== Nmes1 (Normal mucosa of esophagus-specific gene 1 protein), Rattus norvegicus ==

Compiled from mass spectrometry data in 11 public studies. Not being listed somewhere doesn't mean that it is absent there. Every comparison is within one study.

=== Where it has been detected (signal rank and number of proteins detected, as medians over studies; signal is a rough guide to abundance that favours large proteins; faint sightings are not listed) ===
- testis  no. 130 of 3000 (4 studies, 89 to 390)
- spermatocytes  no. 520 of 4300 (1 study)
- spermatids  no. 610 of 4200 (1 study)
- colon  no. 540 of 1800 (1 study)
- spleen  no. 710 of 2600 (1 study)
- PC12 cells  no. 1100 of 3600 (1 study)
- biotube graft  no. 900 of 1600 (1 study)
- Sertoli cells  no. 1500 of 4400 (1 study)
- lung  no. 3700 of 6400 (2 studies, 1700 to 5700)

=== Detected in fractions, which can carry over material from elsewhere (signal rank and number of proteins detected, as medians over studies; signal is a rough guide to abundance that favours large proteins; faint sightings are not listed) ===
- spermatids, manchette  no. 38 of 1700 (1 study)

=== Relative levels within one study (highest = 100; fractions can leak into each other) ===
- testis 100, spleen 12, lung 3
- testis 100, lung 3
- tumor cell spheroids 100, angiotumoroids 58, microvascular fragment spheroids 18

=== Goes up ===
- angiotumoroids of primary rat breast tumor cells co-cultured with adipose-derived microvascular fragments in low-attachment culture vs spheroids of rat adipose-derived microvascular fragments grown in low-attachment culture | angiotumoroid (tumor cells plus microvascular fragments) vs microvascular fragment spheroid | 2.7-fold (n=4)
- lung tissue of rats | 6 h after oleic acid vs before treatment | 1.7-fold (n=3)

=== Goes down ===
- angiotumoroids of primary rat breast tumor cells co-cultured with adipose-derived microvascular fragments in low-attachment culture vs spheroids of primary rat breast tumor cells grown in low-attachment culture | angiotumoroid (tumor cells plus microvascular fragments) vs tumor cell spheroid | 1.7-fold (n=4)

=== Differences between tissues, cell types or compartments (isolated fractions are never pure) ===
- Rattus norvegicus | testis vs liver, both fresh frozen | quantified only in testis frozen (n=4)
- Rattus norvegicus | testis vs kidney | quantified only in testis (n=4)